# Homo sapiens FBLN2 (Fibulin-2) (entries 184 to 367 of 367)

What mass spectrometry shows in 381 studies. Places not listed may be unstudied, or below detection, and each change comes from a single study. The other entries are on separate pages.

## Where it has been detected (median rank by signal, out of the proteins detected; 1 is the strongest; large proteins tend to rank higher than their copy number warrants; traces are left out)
astrocytes  rank 3200 of 5600 (1 study)
astrocytes (Homo sapiens with Human immunodeficiency virus 1 with Severe acute respiratory syndrome coronavirus 2)  rank 3300 of 5600 (1 study)
astrocytes (Homo sapiens with Severe acute respiratory syndrome coronavirus 2)  rank 3300 of 5600 (1 study)
osteoblasts  rank 4000 of 7100 (1 study)
endothelial colony forming cells  rank 4500 of 8300 (1 study)
cerebral organoids  rank 4100 of 6900 (2 studies, 3000 to 5300)
medulloblastoma tumor  rank 4500 of 8300 (1 study)
induced neurons  rank 4500 of 8000 (2 studies, 3000 to 5900)
VCaP cells  rank 4000 of 6300 (2 studies, 3600 to 4400)
CA1 region of hippocampus  rank 3700 of 5300 (1 study)
embryoid bodies  rank 5000 of 9500 (1 study)
blood outgrowth endothelial cells  rank 4700 of 8300 (1 study)
jejunal mucosa  rank 4100 of 6400 (1 study)
cardiac endothelial cells  rank 4700 of 8400 (1 study)
medulloblastoma  rank 4600 of 7700 (2 studies, 4500 to 4800)
TIG-3 cells  rank 4300 of 6700 (1 study)
synovial fibroblasts  rank 4100 of 6000 (1 study)
iPSC-derived cardiac cells  rank 4400 of 6800 (1 study)
brain endothelial cells  rank 5000 of 8500 (1 study)
ARPE-19 cells  rank 5100 of 8300 (1 study)
kidney endothelial cells  rank 5700 of 8500 (1 study)

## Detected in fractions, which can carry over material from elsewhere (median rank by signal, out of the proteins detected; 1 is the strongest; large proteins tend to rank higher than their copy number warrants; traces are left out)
dermal fibroblasts, extracellular matrix  rank 25 of 1400 (1 study)
HFFF-TERT fibroblasts, cell surface  rank 39 of 1900 (2 studies, 25 to 53)
1411H cells, culture medium  rank 32 of 990 (1 study)
adipose-derived mesenchymal stromal cells, culture medium  rank 42 of 860 (3 studies, 41 to 150)
breast fibroblasts, extracellular vesicles  rank 50 of 1100 (1 study)
cerebrospinal fluid, extracellular vesicles  rank 56 of 1300 (1 study)
adipocytes, culture medium  rank 73 of 1600 (1 study)
pancreatic stellate cells, cell surface  rank 86 of 1800 (1 study)
lung fibroblasts, extracellular matrix  rank 60 of 850 (1 study)
JEG-3 cells, extracellular vesicles  rank 97 of 1600 (1 study)
lung, extracellular matrix  rank 44 of 320 (1 study)
skin, soluble ECM extract  rank 70 of 700 (1 study)
mesenchymal stromal cells, culture medium  rank 39 of 150 (1 study)
palmar fascia, culture medium  rank 38 of 140 (1 study)
cerebral organoids, extracellular vesicles  rank 130 of 1300 (1 study)
HF-TERT fibroblasts, cell surface (Homo sapiens with human cytomegalovirus)  rank 150 of 1700 (1 study)
amniotic fluid, extracellular vesicles  rank 260 of 3400 (3 studies, 170 to 930)
amniotic mesenchymal stem cells, culture medium  rank 140 of 970 (1 study)
skin, cellular extract  rank 180 of 1500 (1 study)
JEG-3 cells, extracellular vesicles (Homo sapiens with Zika virus)  rank 190 of 1600 (1 study)
pancreatic stellate cells, culture medium  rank 160 of 1100 (1 study)
NB-19 cells, culture medium  rank 140 of 750 (1 study)
aortic valve, core matrisome extract  rank 140 of 740 (1 study)
amniotic fluid, depleted of abundant proteins (Homo sapiens with Human cytomegalovirus)  rank 160 of 960 (1 study)
dermal fibroblasts, culture medium  rank 200 of 1500 (2 studies, 120 to 280)
trophectoderm stem cells, cell surface  rank 160 of 1000 (1 study)
HCC4018 cells, culture medium  rank 200 of 1500 (1 study)
palmar fascia, decellularized extracellular matrix  rank 110 of 430 (1 study)
lung scaffold, decellularized extracellular matrix  rank 120 of 480 (1 study)
breast adipose tissue, extracellular vesicles  rank 270 of 2300 (1 study)
aorta, anion exchange late peak  rank 200 of 1200 (1 study)
placenta, extracellular matrix  rank 200 of 1100 (1 study)
adipose-derived stem cells, culture medium  rank 160 of 700 (1 study)
iPSC-derived cardiomyocytes, culture medium  rank 240 of 1500 (1 study)
engineered vascular tissue, soluble extract  rank 570 of 8100 (1 study)
aorta, anion exchange early peak  rank 220 of 1200 (1 study)
AC16 cells, extracellular vesicles  rank 300 of 2000 (1 study)
dermis, salt-extractable matrix  rank 170 of 640 (1 study)
breast, extracellular matrix  rank 160 of 540 (1 study)
lung, extracellular vesicles  rank 300 of 1800 (1 study)
Kelly cells, culture medium  rank 190 of 690 (1 study)
lung, insoluble fraction  rank 270 of 1400 (1 study)
iPSC-derived cardiac fibroblast matrix, decellularized extracellular matrix  rank 550 of 5700 (1 study)
aorta, whole extract  rank 260 of 1200 (1 study)
HS-5 cells, culture medium  rank 340 of 1900 (1 study)
cerebral cortex, microvessels  rank 640 of 6100 (1 study)
cardiac progenitor cells, extracellular vesicles  rank 280 of 1100 (1 study)
engineered vascular tissue, ECM-enriched extract (guanidine)  rank 830 of 7800 (1 study)
aorta, heparin cation exchange peak  rank 410 of 1900 (1 study)
skin, amyloid fibril extract  rank 470 of 1900 (1 study)
fibroblasts, nucleus (Homo sapiens with Murine respirovirus)  rank 900 of 6600 (1 study)
fibroblasts, nucleus  rank 960 of 6600 (1 study)
iPSC-derived astrocytes, culture medium  rank 710 of 3100 (1 study)
cancer-associated fibroblasts, culture medium  rank 830 of 4100 (1 study)
ASC52telo cells, extracellular vesicles  rank 1000 of 3700 (1 study)
Jurkat cells, extracellular vesicles  rank 1100 of 3600 (1 study)

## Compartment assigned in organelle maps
nucleus (UniProt gives secreted and extracellular space)  SGBS preadipocytes

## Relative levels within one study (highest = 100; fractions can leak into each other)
BT-549 cells 100, SK-BR-3 cells 29, HCC1937 cells 21, HCC1569 cells 18, down to LCC2 cells 12
MDA-MB-157 cells 100, HCC1143 cells 75, SUM149PT cells 20, HCC38 cells 19, down to T47D cells 12
BT-549 cells 100, SUM185PE cells 72, HCC1937 cells 17, HCC2157 cells 10, down to MDA-MB-453 cells 8
hepatic stellate cells 100, liver sinusoidal endothelial cells 5
foreskin fibroblasts 100, induced pluripotent stem cells 9, embryoid bodies 8
foreskin fibroblasts 100, embryoid bodies 47, embryonic stem cells 32
foreskin fibroblasts 100, embryoid bodies 25, embryonic stem cells 22
CCRF-CEM cells 100, COG-LL-317 cells 77, COG-LL-332h cells 61, A3 cells 61, down to MOLT-4 cells 12
fibroblastic foci 100, mature scar 55, lung alveoli 11
white adipose tissue 100, stromal vascular fraction 22
cancer-associated fibroblasts culture medium 100, lung cancer cell lines culture medium 29, colorectal cancer cell lines culture medium 24, pancreatic cancer cell lines culture medium 20
gastric tumor stroma 100, gastric tumor tissue immune cells 24, gastric tumor tissue 11

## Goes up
BT-549 triple-negative breast cancer cells vs non-tumorigenic MCF-10A cells [human BT-549 breast cancer cells vs human MCF-10A breast epithelial cells]: 15-fold (n=9)
primary colorectal cancer tumour vs normal colon tissue [formalin-fixed paraffin-embedded tissue from colorectal cancer patients]: 2.3-fold (n=16)
colorectal cancer vs adenoma [colorectal carcinoma tissue vs colorectal adenoma tissue]: 4.1-fold (n=30)
rosiglitazone vs solvent control [adipocytes differentiated in culture from stromal vascular fraction cells of human subcutaneous adipose tissue]: 1.6-fold (n=7)
embryoid body differentiation vs undifferentiated stem cells [embryoid bodies differentiated from human H9 embryonic stem cells vs human H9 embryonic stem cells]: 1.4-fold (n=3)
replicative senescent vs proliferative [NP-40-soluble fraction of human IMR90 lung fibroblasts]: 2.2-fold (n=4)
replicative senescent vs proliferative [total lysate of human IMR90 lung fibroblasts]: 2.1-fold (n=4)
induced hepatocytes vs iPSCs, both control [induced hepatocytes differentiated from human iPSCs in culture vs human induced pluripotent stem cells]: 5.6-fold (n=5)
Ngn2-induced neurons (18 days) vs hiPSCs [human hiPSC-derived Ngn2-induced neurons vs human hiPSCs]: 2.9-fold (n=2)
day 2 vs day 0 of neuronal differentiation [H9 human embryonic stem cells differentiating into induced neurons by NGN2 induction]: 2.2-fold (n=2)
day 4 vs day 0 of neuronal differentiation [H9 human embryonic stem cells differentiating into induced neurons by NGN2 induction]: 3.6-fold (n=2)
day 6 vs day 0 of neuronal differentiation [H9 human embryonic stem cells differentiating into induced neurons by NGN2 induction]: 3.3-fold (n=2)
day 8 vs day 0 of neuronal differentiation [H9 human embryonic stem cells differentiating into induced neurons by NGN2 induction]: 2.1-fold (n=2); this study has 2 more such comparisons
day 17 of differentiation vs day 0 [human induced pluripotent stem cells differentiated into keratinocytes in culture]: 2.1-fold (n=5)
passage 0 vs day 17 of differentiation [human induced pluripotent stem cells differentiated into keratinocytes in culture]: 1.6-fold (n=5)
day 28 of neuronal differentiation vs undifferentiated iPSCs [human KOLF2.1J iPSCs differentiated into neurons in culture]: 3.9-fold (n=5)
hepatocellular carcinoma tumor vs adjacent non-tumor tissue [liver tissue from patients with hepatocellular carcinoma]: 3.1-fold (n=124)
lymphocyte-rich hepatocellular carcinoma vs adjacent normal tissue [formalin-fixed paraffin-embedded liver tissue from patients with hepatocellular carcinoma]: 5.5-fold (n=13)
severe alcohol-related hepatitis vs healthy liver [RIPA-soluble protein fraction of human liver tissue]: 8.2-fold (n=11)
fibrotic uninvolved airways vs non-fibrotic control airways [airway cells laser-microdissected from human lung tissue sections]: quantified only in Fibrotic uninvolved (n=6)
TGF-β1 vs untreated [human LX-2 hepatic stellate cell line lysates]: 1.7-fold (n=6)
acinar cell carcinoma vs normal [formalin-fixed paraffin-embedded pancreas tissue from people]: 17-fold (n=9)
pancreatoblastoma vs normal [formalin-fixed paraffin-embedded pancreas tissue from people]: 26-fold (n=9)
pancreatic ductal adenocarcinoma vs normal [formalin-fixed paraffin-embedded pancreas tissue from people]: 36-fold (n=9)
crenolanib vs PDGFB [conditioned medium of human pancreatic stellate cells]: 1.6-fold (n=3)
Sertoli cell only syndrome vs obstructive azoospermia with normal spermatogenesis [formalin-fixed paraffin-embedded testis biopsies from men with azoospermia]: 1.8-fold (n=9)
aging vs control [human WI-38 fibroblast cells]: 3.4-fold

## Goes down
adrenocortical tumour vs normal adrenal tissue [adrenal gland tissue from children]: 3.3-fold (n=32)
about 26 weeks vs about 20 weeks of gestation [albumin-depleted amniotic fluid from pregnant women]: 1.7-fold (n=7)
about 31-33 weeks vs about 20 weeks of gestation [albumin-depleted amniotic fluid from pregnant women]: 1.8-fold (n=7)
term vs second trimester gestation [extracellular vesicles isolated from human amniotic fluid]: 5.1-fold (n=6)
hESC-macrophage engraftment vs no macrophages, day 14 [engineered cardiac microtissues from human embryonic stem cell-derived cardiomyocytes and fibroblasts]: 1.9-fold (n=9)
subarachnoid hemorrhage vs control [cerebrospinal fluid from human patients]: 1.9-fold (n=4)
HCMV infection (72 h) vs mock, in wild-type cells [human HFF-1 foreskin fibroblasts]: 1.7-fold (n=4)
HCMV infection (48 h) vs mock, in ZAP knockout cells [human HFF-1 foreskin fibroblasts]: 1.6-fold (n=4)
HCMV infection (72 h) vs mock, in ZAP knockout cells [human HFF-1 foreskin fibroblasts]: 1.8-fold (n=4)
monkeypox virus infection (24 h) vs mock infection (24 h) [human HFF-1 foreskin fibroblast cells]: 2.6-fold (n=5)
PLD3 knockout vs wild type [human HMC3 microglia cells]: 1.5-fold (n=3)
Inflachromene (5 days) vs untreated [proliferative early-passage human IMR90 lung fibroblasts]: 1.6-fold (n=3)
replicative senescence vs proliferative, both treated with 8 uM Bortezomib for 4 h [human IMR90 lung fibroblasts]: 2.3-fold (n=4)
iPSC 201B7 vs parental dermal fibroblasts [human induced pluripotent stem cells 201B7 vs human dermal fibroblasts HDF1388 in culture]: quantified only in Fibroblasts (n=3)
hepatocellular carcinoma vs intrahepatic cholangiocarcinoma on normal liver [fresh-frozen tumour tissue from patients with liver or bile duct cancers]: 7.2-fold (n=6)
cisplatin-resistant vs cisplatin-sensitive [human MDA-MB-231 triple-negative breast cancer cells]: 2.1-fold (n=3)
cisplatin-resistant vs cisplatin-sensitive [human MDA-MB-231 triple-negative breast cancer cells]: 4-fold (n=3)
IGF1 supplementation vs none, day 7 of differentiation [primary human myotubes differentiated in culture from skeletal muscle myoblasts in serum-free medium]: 1.6-fold (n=4)
day 10 vs day 1 of differentiation, without IGF1 [primary human myotubes differentiated in culture from skeletal muscle myoblasts in serum-free medium]: 3-fold (n=4)
day 10 vs day 1 of differentiation, with IGF1 [primary human myotubes differentiated in culture from skeletal muscle myoblasts in serum-free medium]: 2.8-fold (n=4)
day 18 vs day 0 of neuronal induction, 2D culture [human ReNcell neural stem cells differentiated into neurons]: 1.8-fold (n=2)
day 3 vs day 0 of neuronal induction, 3D culture [human ReNcell neural stem cells differentiated into neurons]: 2.1-fold (n=2)
day 8 vs day 0 of neuronal induction, 3D culture [human ReNcell neural stem cells differentiated into neurons]: 3-fold (n=2)
day 18 vs day 0 of neuronal induction, 3D culture [human ReNcell neural stem cells differentiated into neurons]: 2.9-fold (n=2)
12 h after enzymatic dissociation vs undissociated monolayer [human induced pluripotent stem cell-derived retinal pigment epithelium monolayers]: 4.8-fold (n=3)
48 h after enzymatic dissociation vs undissociated monolayer [human induced pluripotent stem cell-derived retinal pigment epithelium monolayers]: 3.5-fold (n=3)
rosiglitazone vs DMSO (4 days) [in vitro differentiated human SGBS adipocytes]: 1.7-fold (n=4)
10 µM TBBPA vs DMSO (4 days) [in vitro differentiated human SGBS adipocytes]: 1.6-fold (n=4)
10 µM TBBPS vs DMSO (4 days) [in vitro differentiated human SGBS adipocytes]: 2.2-fold (n=4)
10 µM TCBPS vs DMSO (4 days) [in vitro differentiated human SGBS adipocytes]: 1.8-fold (n=4); this study has 5 more such comparisons
7 days after wounding vs 1 day after wounding [full-thickness skin biopsies from leg wounds of healthy older adults]: 1.9-fold (n=14)
periprosthetic joint infection vs non-infectious arthroplasty failure [sonicate fluid from arthroplasty components removed at revision surgery from people]: 2.4-fold (n=24)
Crohn's disease vs healthy controls [urine of human adults]: 3.2-fold (n=50)
1 nM R1881 for 14 h vs DMSO [human VCaP prostate cancer cells after 2 days in hormone-deprived medium]: 2.4-fold (n=3)
1 nM R1881 for 28 h vs DMSO [human VCaP prostate cancer cells after 2 days in hormone-deprived medium]: 3-fold (n=3)

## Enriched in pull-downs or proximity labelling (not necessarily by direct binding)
HA-Ub-VME probe pull-down vs no-probe control [anti-HA pull-downs of lysate from human BT549 breast cancer cells]: 3.8-fold (n=2)
Ac4GalNAz-labelled pull-down vs vehicle (DMSO) pull-down [streptavidin pull-downs of newly synthesized extracellular matrix proteins from human NCI-H358 lung carcinoma cells grown in decellularized rat lung scaffolds]: 3.9-fold (n=3)
StcE E447D pull-down vs unenriched lysate [StcE E447D mucin pull-downs from human SK-BR-3 breast cancer cell lysate vs human SK-BR-3 breast cancer cell lysate]: 1400-fold (n=3)

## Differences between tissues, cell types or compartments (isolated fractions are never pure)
primary adipocytes vs stromal vascular fraction [Homo sapiens]: 3-fold lower (n=7)
anion exchange early peak vs protein extract [guanidine-HCl extracts of thoracic aortic aneurysm tissue from patients]: 1.8-fold higher (n=3)
blood outgrowth endothelial cells vs umbilical vein endothelial cells, both untreated [Homo sapiens]: 4-fold lower (n=3)
immune-enriched vs tumor-enriched cellular neighborhood [archival FFPE triple-negative breast cancer tissue, laser-microdissected cellular neighborhoods]: 2.6-fold higher (n=4)
CAF secretome vs colorectal cancer cell secretome [Homo sapiens culture medium]: 5.8-fold higher (n=9)
P1 subpopulation vs unfractionated bulk sEVs [Homo sapiens cardiac progenitor cells extracellular vesicles]: 2.2-fold lower (n=4)
P3 subpopulation vs unfractionated bulk sEVs [Homo sapiens cardiac progenitor cells extracellular vesicles]: 3-fold higher (n=4)
P1 vs P2 subpopulation [small extracellular vesicles from human cardiac progenitor cell cultures, SEC-separated]: 2.5-fold lower (n=4)
P3 vs P2 subpopulation [small extracellular vesicles from human cardiac progenitor cell cultures, SEC-separated]: 2.2-fold higher (n=4)
isolated cerebral vessels vs bulk cortical tissue [cortical brain tissue of healthy adult humans]: 5.4-fold higher (n=4)
extracellular vesicles vs input CSF [Homo sapiens cerebrospinal fluid]: 14-fold higher (n=2, technical repeats)
fibroblasts vs embryonic stem cells [Homo sapiens]: 7-fold higher (n=3)
fibroblastic focus vs adjacent alveoli [Homo sapiens]: 8-fold higher (n=6)
fibroblasts vs iPSCs [Homo sapiens]: 10-fold higher (n=3)
foreskin fibroblasts vs H9 embryonic stem cells [Homo sapiens]: 3.1-fold higher (n=3)
foreskin fibroblasts vs HS980 embryonic stem cells [Homo sapiens]: 4.5-fold higher (n=3)
nuclear vs cytoplasmic fraction, mock-infected [Homo sapiens foreskin fibroblasts]: 2.2-fold higher (n=3)
tumor cell regions vs cancer-associated fibroblast regions [Homo sapiens]: 8.1-fold lower (n=3)
hepatic stellate cells vs hepatocytes [Homo sapiens]: quantified only in Stellate cells (n=3)
left atrium vs left ventricle [human heart tissue biopsies from patients undergoing mitral valve surgery]: 3.6-fold higher (n=3)
blood vessels vs alveoli [laser-microdissected formalin-fixed paraffin-embedded lung sections from people with idiopathic pulmonary fibrosis]: 14-fold higher (n=3)
stroma vs tumor epithelium [Homo sapiens]: 28-fold higher (n=15)
whole adipose tissue vs stromal vascular fraction [Homo sapiens]: 4.6-fold higher (n=7)

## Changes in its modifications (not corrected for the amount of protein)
S277 phosphorylation (P98095): differentiated adipocytes (solvent) vs preadipocytes [differentiated human SGBS adipocytes at day 12 vs human SGBS preadipocytes]: 15-fold lower (n=4)
S415 phosphorylation (P98095): 2 µM rosiglitazone vs solvent control [differentiated human SGBS adipocytes at day 12]: 8.7-fold lower (n=4)
S415 phosphorylation (P98095): differentiated adipocytes (solvent) vs preadipocytes [differentiated human SGBS adipocytes at day 12 vs human SGBS preadipocytes]: 5.3-fold higher (n=4)
S578 phosphorylation (P98095): advanced heart failure vs non-failing control [left ventricle myocardium of adult humans]: 3.2-fold lower (n=8)
T274 phosphorylation (P98095): 2 µM rosiglitazone vs solvent control [differentiated human SGBS adipocytes at day 12]: 9.8-fold lower (n=4)
T274 phosphorylation (P98095): differentiated adipocytes (solvent) vs preadipocytes [differentiated human SGBS adipocytes at day 12 vs human SGBS preadipocytes]: quantified only in solvent (n=4)